## rpsG Small ribosomal subunit protein uS7, Bordetella pertussis

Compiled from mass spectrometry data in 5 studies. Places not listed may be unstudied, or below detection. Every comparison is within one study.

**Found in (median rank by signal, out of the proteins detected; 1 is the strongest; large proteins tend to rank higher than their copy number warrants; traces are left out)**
* cultured cells | rank 210 of 1500 (4 studies, 86 to 330)

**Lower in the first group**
* Bordetella pertussis Tohama I bacterial cells grown in Stainer-Scholte medium | JN1 rplN 5'-UTR mutant vs wild type | 2.9x (n=3)
* Bordetella pertussis Tohama I cells from batch bioreactor cultures in chemically defined Stainer-Scholte-derived medium | 18 h 45 min vs 12 h of batch culture | 1.6x (n=3)